Compounds identified in methanol extracts of Streptomyces scabies cultures

Streptomyces scabies is the main cause of common scab of potato, a disease driven largely by the phytotoxin thaxtomin. Wild-type cultures were grown on three different media (MYM, oat bran agar and YMS) and extracted with methanol, and identifications from all three are combined here. Compounds were named by matching fragment spectra to reference libraries, so the list is short.

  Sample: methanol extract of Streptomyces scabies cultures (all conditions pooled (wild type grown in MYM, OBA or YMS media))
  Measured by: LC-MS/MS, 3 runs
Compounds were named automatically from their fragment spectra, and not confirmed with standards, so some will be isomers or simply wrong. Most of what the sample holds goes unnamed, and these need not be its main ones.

  5'-Deoxy-5'-(methylsulfinyl)adenosine | identified in 3 of 3 runs
  Deferrioxamine E | identified in 3 of 3 runs
  Glutamic acid | identified in 3 of 3 runs
  N-Acetylmuramic acid | identified in 3 of 3 runs
  Aerugine | identified in 2 of 3 runs
  Dihydroactinidiolide | identified in 2 of 3 runs

Desferrioxamine E is a hydroxamate siderophore that Streptomyces species secrete to scavenge iron. 5'-Deoxy-5'-(methylsulfinyl)adenosine is an oxidized form of methylthioadenosine, a by-product of polyamine synthesis. Dihydroactinidiolide is a carotenoid breakdown product and may partly derive from the plant-based oat bran medium.